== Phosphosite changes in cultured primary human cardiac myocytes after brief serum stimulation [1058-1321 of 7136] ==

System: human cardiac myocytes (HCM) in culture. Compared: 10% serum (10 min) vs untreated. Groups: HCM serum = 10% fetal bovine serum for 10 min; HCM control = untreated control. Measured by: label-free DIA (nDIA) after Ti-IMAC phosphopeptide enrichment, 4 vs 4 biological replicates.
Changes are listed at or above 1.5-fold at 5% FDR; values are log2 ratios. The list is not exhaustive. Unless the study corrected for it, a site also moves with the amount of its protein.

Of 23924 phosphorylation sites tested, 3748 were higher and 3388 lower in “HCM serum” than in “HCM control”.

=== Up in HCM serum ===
ZFP36L2 S226 [P47974] — +3.8, 4/4 agree
CHD6 T1923 [Q8TD26] — +3.8, 4/4 agree
RNF169 S693 [Q8NCN4] — +3.8, 4/4 agree
MTDH S347 [Q86UE4] — +3.8, 4/4 agree
SHANK2 S1256 [Q9UPX8] — +3.8, 4/4 agree
ALDOA S160 [P04075] — +3.8, 4/4 agree
RANBP2 T1517 [P49792] — +3.8, 4/4 agree
NOP2 T603 [P46087] — +3.8, 4/4 agree
MAST4 S1830 [O15021] — +3.8, 4/4 agree
WDR33 S1219 [Q9C0J8] — +3.8, 4/4 agree
CHD6 S1839 [Q8TD26] — +3.8, 4/4 agree
FCHSD2 S669 [O94868] — +3.8, 4/4 agree
JUND T71 [P17535] — +3.8, 4/4 agree
SIPA1L3 T1069 [O60292] — +3.8, 4/4 agree
UBL7 S211 [Q96S82] — +3.7, 4/4 agree
MAP9 S392 [Q49MG5] — +3.7, 4/4 agree
ATF7IP S849 [Q6VMQ6] — +3.7, 4/4 agree
TNRC6C T1451 [Q9HCJ0] — +3.7, 4/4 agree
SOCS5 Y156 [O75159] — +3.7, 4/4 agree
STIM2 S603 [Q9P246] — +3.7, 4/4 agree
PEAR1 S891 [Q5VY43] — +3.7, 4/4 agree
PHF20L1 T420 [A8MW92] — +3.7, 4/4 agree
ARHGEF7 S123 [Q14155] — +3.7, 4/4 agree
ARHGEF40 S1438 [Q8TER5] — +3.7, 4/4 agree
EVL S304 [Q9UI08] — +3.7, 4/4 agree
ZBTB14 T253 [O43829] — +3.7, 4/4 agree
NHSL2 S1061 [Q5HYW2] — +3.7, 4/4 agree
YJU2B S40 [P13994] — +3.7, 4/4 agree
ATF7 T51 [P17544] — +3.7, 4/4 agree
PICALM S311 [Q13492] — +3.7, 4/4 agree
ATF7IP Y898 [Q6VMQ6] — +3.7, 4/4 agree
SAMD4B S607 [Q5PRF9] — +3.7, 4/4 agree
KDM3B S779 [Q7LBC6] — +3.7, 4/4 agree
POLR1G S163 [O15446] — +3.7, 4/4 agree
SLC44A1 S652 [Q8WWI5] — +3.7, 4/4 agree
TLN1 S429 [Q9Y490] — +3.7, 4/4 agree
SPECC1L S922 [Q69YQ0] — +3.7, 4/4 agree
RAB3IL1 S179 [Q8TBN0] — +3.7, 4/4 agree
NAV1 S695 [Q8NEY1] — +3.7, 4/4 agree
ERC1 S807 [Q8IUD2] — +3.7, 4/4 agree
MACF1 S2027 [Q9UPN3] — +3.7, 4/4 agree
ARAF S212 [P10398] — +3.7, 4/4 agree
ZEB2 S705 [O60315] — +3.7, 4/4 agree
ZNF326 S56 [Q5BKZ1] — +3.7, 4/4 agree
CEP131 S731 [Q9UPN4] — +3.6, 4/4 agree
TOR1AIP1 S315 [Q5JTV8] — +3.6, 4/4 agree
AHNAK T4430 [Q09666] — +3.6, 4/4 agree
TRIP10 S335 [Q15642] — +3.6, 4/4 agree
PRKD3 S252 [O94806] — +3.6, 4/4 agree
NHSL2 S890 [Q5HYW2] — +3.6, 4/4 agree
PRRC2B S1224 [Q5JSZ5] — +3.6, 4/4 agree
ZNF703 S78 [Q9H7S9] — +3.6, 4/4 agree
DDX17 S571 [Q92841] — +3.6, 4/4 agree
BICRAL S674 [Q6AI39] — +3.6, 4/4 agree
RBFOX2 T7 [O43251] — +3.6, 4/4 agree
AUP1 S288 [Q9Y679] — +3.6, 4/4 agree
TRIM25 T91 [Q14258] — +3.6, 4/4 agree
MAP4 S609 [P27816] — +3.6, 4/4 agree
RIF1 S2205 [Q5UIP0] — +3.6, 4/4 agree
ATXN2L S630 [Q8WWM7] — +3.6, 4/4 agree
DLGAP5 S332 [Q15398] — +3.6, 4/4 agree
PIK3CA Y508 [P42336] — +3.6, 4/4 agree
MRTFA T305 [Q969V6] — +3.6, 4/4 agree
REV3L S1119 [O60673] — +3.6, 4/4 agree
MICALL1 S309 [Q8N3F8] — +3.6, 4/4 agree
MAP3K2 S109 [Q9Y2U5] — +3.6, 4/4 agree
GMIP T660 [Q9P107] — +3.6, 4/4 agree
KLF4 Y242 [O43474] — +3.6, 4/4 agree
SERBP1 S63 [Q8NC51] — +3.6, 4/4 agree
SHANK3 S1614 [Q9BYB0] — +3.6, 4/4 agree
RUSC2 S543 [Q8N2Y8] — +3.6, 4/4 agree
MAFF S18 [Q9ULX9] — +3.6, 4/4 agree
EEIG2 S350 [Q5T8I3] — +3.6, 4/4 agree
OSBPL1A T496 [Q9BXW6] — +3.6, 4/4 agree
RPAP3 S481 [Q9H6T3] — +3.6, 4/4 agree
FAM117A S199 [Q9C073] — +3.5, 4/4 agree
TANC1 S465 [Q9C0D5] — +3.5, 4/4 agree
FSAF1 S73 [Q8NDD1] — +3.5, 4/4 agree
TOP2B S1524 [Q02880] — +3.5, 4/4 agree
BLTP1 T1585 [Q2LD37] — +3.5, 4/4 agree
ESYT1 S12 [Q9BSJ8] — +3.5, 4/4 agree
ACO1 T628 [P21399] — +3.5, 4/4 agree
CDC42BPA T994 [Q5VT25] — +3.5, 4/4 agree
EDRF1 T632 [Q3B7T1] — +3.5, 4/4 agree
LRCH4 S380 [O75427] — +3.5, 4/4 agree
RSF1 S392 [Q96T23] — +3.5, 4/4 agree
AFG2A S37 [Q8NB90] — +3.5, 4/4 agree
ARHGEF17 S499 [Q96PE2] — +3.5, 4/4 agree
SVIL S826 [O95425] — +3.5, 4/4 agree
RRP1B S736 [Q14684] — +3.5, 4/4 agree
ADGRL2 S1365 [O95490] — +3.5, 4/4 agree
CYBA S168 [P13498] — +3.5, 4/4 agree
GDAP2 S307 [Q9NXN4] — +3.5, 4/4 agree
PPM1G S527 [O15355] — +3.5, 4/4 agree
PPIP5K2 S1091 [O43314] — +3.5, 4/4 agree
USO1 S780 [O60763] — +3.5, 4/4 agree
MED17 S10 [Q9NVC6] — +3.5, 4/4 agree
NHSL2 S1151 [Q5HYW2] — +3.5, 4/4 agree
CC2D1B T374 [Q5T0F9] — +3.5, 4/4 agree
TMPO S354 [P42166] — +3.5, 4/4 agree
PSD3 T805 [Q9NYI0] — +3.5, 4/4 agree
CDKN2AIP S131 [Q9NXV6] — +3.5, 4/4 agree
PPL S887 [O60437] — +3.5, 4/4 agree
GPHN T266 [Q9NQX3] — +3.5, 4/4 agree
NFIC S273 [P08651] — +3.5, 4/4 agree
SENP1 S132 [Q9P0U3] — +3.5, 4/4 agree
ZNF407 Y1192 [Q9C0G0] — +3.5, 4/4 agree
MPRIP T166 [Q6WCQ1] — +3.5, 4/4 agree
NUP153 T388 [P49790] — +3.4, 4/4 agree
BIRC6 S581 [Q9NR09] — +3.4, 4/4 agree
PCF11 T785 [O94913] — +3.4, 4/4 agree
ZFYVE16 S939 [Q7Z3T8] — +3.4, 4/4 agree
DIS3L2 S194 [Q8IYB7] — +3.4, 4/4 agree
CCND1 S219 [P24385] — +3.4, 4/4 agree
ARHGAP6 S67 [O43182] — +3.4, 4/4 agree
MAPKAPK2 T226 [P49137] — +3.4, 4/4 agree
GTF2I S412 [P78347] — +3.4, 4/4 agree
PLEKHH3 S76 [Q7Z736] — +3.4, 4/4 agree
PRUNE2 S2698 [Q8WUY3] — +3.4, 4/4 agree
MAP1A T1957 [P78559] — +3.4, 4/4 agree
TRO S312 [Q12816] — +3.4, 4/4 agree
DDHD1 S790 [Q8NEL9] — +3.4, 4/4 agree
CCT2 T242 [P78371] — +3.4, 4/4 agree
NHSL2 T950 [Q5HYW2] — +3.4, 4/4 agree
SRCAP T572 [Q6ZRS2] — +3.4, 4/4 agree
PAWR S108 [Q96IZ0] — +3.4, 4/4 agree
TPR S1660 [P12270] — +3.4, 4/4 agree
RPRD2 S1197 [Q5VT52] — +3.4, 4/4 agree
KAT6A S1089 [Q92794] — +3.4, 4/4 agree
TRPM7 S552 [Q96QT4] — +3.4, 4/4 agree
ZMYND8 T760 [Q9ULU4] — +3.4, 4/4 agree
VOPP1 S99 [Q96AW1] — +3.4, 4/4 agree

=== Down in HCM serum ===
RELCH S51 [Q9P260] — -3.7, 4/4 agree
TNIK T1028 [Q9UKE5] — -3.7, 4/4 agree
PPFIBP2 S799 [Q8ND30] — -3.7, 4/4 agree
TREX1 S178 [Q9NSU2] — -3.7, 4/4 agree
ITGB1BP1 S25 [O14713] — -3.7, 4/4 agree
EIF2AK4 S230 [Q9P2K8] — -3.7, 4/4 agree
GPRIN1 S104 [Q7Z2K8] — -3.7, 4/4 agree
SPTAN1 S1029 [Q13813] — -3.7, 4/4 agree
C2CD2L Y407 [O14523] — -3.7, 4/4 agree
EPS15 T683 [P42566] — -3.7, 4/4 agree
SEC61B T5 [P60468] — -3.7, 4/4 agree
GTF2I S214 [P78347] — -3.7, 4/4 agree
PRAG1 S907 [Q86YV5] — -3.7, 4/4 agree
CEP170B S1574 [Q9Y4F5] — -3.7, 4/4 agree
TJP2 S702 [Q9UDY2] — -3.6, 4/4 agree
PHIP S683 [Q8WWQ0] — -3.6, 4/4 agree
ZYX S505 [Q15942] — -3.6, 4/4 agree
CDK11B S234 [P21127] — -3.6, 4/4 agree
KDM4B T571 [O94953] — -3.6, 4/4 agree
PROB1 S179 [E7EW31] — -3.6, 4/4 agree
CHAMP1 T169 [Q96JM3] — -3.6, 4/4 agree
MTMR3 S613 [Q13615] — -3.6, 4/4 agree
PGM2L1 T173 [Q6PCE3] — -3.6, 4/4 agree
MBD5 T440 [Q9P267] — -3.6, 4/4 agree
PDGFRA T740 [P16234] — -3.6, 4/4 agree
CREB3L2 S234 [Q70SY1] — -3.6, 4/4 agree
EHBP1 S1007 [Q8NDI1] — -3.6, 4/4 agree
KLC2 S557 [Q9H0B6] — -3.6, 4/4 agree
EEF1B2 S43 [P24534] — -3.6, 4/4 agree
PRC1 T481 [O43663] — -3.6, 4/4 agree
TOB2 S222 [Q14106] — -3.6, 4/4 agree
C1orf198 S259 [Q9H425] — -3.6, 4/4 agree
TANC2 S1744 [Q9HCD6] — -3.6, 4/4 agree
TLE4 T334 [Q04727] — -3.6, 4/4 agree
CREBBP S2356 [Q92793] — -3.6, 4/4 agree
PLEKHO1 S271 [Q53GL0] — -3.6, 4/4 agree
CCNL1 S65 [Q9UK58] — -3.6, 4/4 agree
ABCC4 S665 [O15439] — -3.6, 4/4 agree
VASN S649 [Q6EMK4] — -3.6, 4/4 agree
AKAP11 S1476 [Q9UKA4] — -3.6, 4/4 agree
PLEC S4618 [Q15149] — -3.6, 4/4 agree
TNRC6A S1884 [Q8NDV7] — -3.5, 4/4 agree
MYO18A S35 [Q92614] — -3.5, 4/4 agree
ZEB1 Y843 [P37275] — -3.5, 4/4 agree
DOCK10 S1322 [Q96BY6] — -3.5, 4/4 agree
CDC123 Y301 [O75794] — -3.5, 4/4 agree
LMOD1 S516 [P29536] — -3.5, 4/4 agree
VWA5A T504 [O00534] — -3.5, 4/4 agree
ANKHD1 T1538 [Q8IWZ3] — -3.5, 4/4 agree
RB1 Y606 [P06400] — -3.5, 4/4 agree
SCLT1 S681 [Q96NL6] — -3.5, 4/4 agree
RB1 Y790 [P06400] — -3.5, 4/4 agree
SQSTM1 S182 [Q13501] — -3.5, 4/4 agree
MTCH1 S381 [Q9NZJ7] — -3.5, 4/4 agree
PDGFRA S772 [P16234] — -3.5, 4/4 agree
SH3BP1 T626 [Q9Y3L3] — -3.5, 4/4 agree
USP8 S153 [P40818] — -3.5, 4/4 agree
ACTN1 S744 [P12814] — -3.5, 4/4 agree
GEN1 S893 [Q17RS7] — -3.5, 4/4 agree
NUMB T436 [P49757] — -3.5, 4/4 agree
KCNQ5 S807 [Q9NR82] — -3.5, 4/4 agree
NPEPPS S811 [P55786] — -3.5, 4/4 agree
NES S311 [P48681] — -3.5, 4/4 agree
NES T315 [P48681] — -3.5, 4/4 agree
ZNF205 S292 [O95201] — -3.5, 4/4 agree
BSDC1 S168 [Q9NW68] — -3.5, 4/4 agree
ATOSA S215 [Q32MH5] — -3.5, 4/4 agree
TCF4 Y201 [P15884] — -3.5, 4/4 agree
MPLKIP S40 [Q8TAP9] — -3.5, 4/4 agree
ZC3HC1 S359 [Q86WB0] — -3.4, 4/4 agree
NAV3 S325 [Q8IVL0] — -3.4, 4/4 agree
MAP4K4 S995 [O95819] — -3.4, 4/4 agree
ZC3H7A S318 [Q8IWR0] — -3.4, 4/4 agree
SIPA1L3 S1158 [O60292] — -3.4, 4/4 agree
RPL11 T47 [P62913] — -3.4, 4/4 agree
DST S2215 [Q03001] — -3.4, 4/4 agree
ARAF S458 [P10398] — -3.4, 4/4 agree
USO1 S828 [O60763] — -3.4, 4/4 agree
PPP1R37 S591 [O75864] — -3.4, 4/4 agree
PCBP2 S173 [Q15366] — -3.4, 4/4 agree
BIRC6 T453 [Q9NR09] — -3.4, 4/4 agree
GOLGB1 S1567 [Q14789] — -3.4, 4/4 agree
MTMR14 S415 [Q8NCE2] — -3.4, 4/4 agree
GPR137 Y370 [Q96N19] — -3.4, 4/4 agree
MRTFA S794 [Q969V6] — -3.4, 4/4 agree
SPTAN1 S1031 [Q13813] — -3.4, 4/4 agree
ACTB S233 [P60709] — -3.4, 4/4 agree
SLC25A6 S22 [P12236] — -3.4, 4/4 agree
SIPA1L1 S1130 [O43166] — -3.4, 4/4 agree
CEP55 S40 [Q53EZ4] — -3.4, 4/4 agree
CHD8 Y2041 [Q9HCK8] — -3.4, 4/4 agree
SRRM1 S414 [Q8IYB3] — -3.4, 4/4 agree
MAP3K7 T341 [O43318] — -3.3, 4/4 agree
RNF214 S105 [Q8ND24] — -3.3, 4/4 agree
KMT2D S2251 [O14686] — -3.3, 4/4 agree
RIC1 T992 [Q4ADV7] — -3.3, 4/4 agree
DGKD S731 [Q16760] — -3.3, 4/4 agree
GLI2 S388 [P10070] — -3.3, 4/4 agree
PSMC3 T12 [P17980] — -3.3, 4/4 agree
SLC25A1 S156 [P53007] — -3.3, 4/4 agree
TMCC2 S75 [O75069] — -3.3, 4/4 agree
SNRK S607 [Q9NRH2] — -3.3, 4/4 agree
SLK S348 [Q9H2G2] — -3.3, 4/4 agree
DOCK6 T862 [Q96HP0] — -3.3, 4/4 agree
MEOX2 S155 [P50222] — -3.3, 4/4 agree
SETDB1 T223 [Q15047] — -3.3, 4/4 agree
SIRPA Y496 [P78324] — -3.3, 4/4 agree
KMT2A S2625 [Q03164] — -3.3, 4/4 agree
FAM171A1 S544 [Q5VUB5] — -3.3, 4/4 agree
AMOT S823 [Q4VCS5] — -3.3, 4/4 agree
SH3PXD2A S1043 [Q5TCZ1] — -3.3, 4/4 agree
MLLT1 Y158 [Q03111] — -3.3, 4/4 agree
CAPZB T202 [P47756] — -3.3, 4/4 agree
GARS1 S273 [P41250] — -3.3, 4/4 agree
VCAN S2116 [P13611] — -3.3, 4/4 agree
RANBP2 T2613 [P49792] — -3.3, 4/4 agree
PRUNE2 S2325 [Q8WUY3] — -3.3, 4/4 agree
VIM S5 [P08670] — -3.3, 4/4 agree
SEC16A S2280 [O15027] — -3.3, 4/4 agree
MCM3AP S430 [O60318] — -3.3, 4/4 agree
VIM T426 [P08670] — -3.3, 4/4 agree
NUMA1 T2055 [Q14980] — -3.3, 4/4 agree
FGD4 Y694 [Q96M96] — -3.3, 4/4 agree
LPAR1 S346 [Q92633] — -3.3, 4/4 agree
KDM5C S1359 [P41229] — -3.3, 4/4 agree
PHKA1 S981 [P46020] — -3.3, 4/4 agree
ARHGEF28 S720 [Q8N1W1] — -3.3, 4/4 agree
ADD1 S532 [P35611] — -3.3, 4/4 agree
CTNND1 T916 [O60716] — -3.3, 4/4 agree
SDAD1 S585 [Q9NVU7] — -3.2, 4/4 agree
MAST2 S1364 [Q6P0Q8] — -3.2, 4/4 agree
MYPOP S178 [Q86VE0] — -3.2, 4/4 agree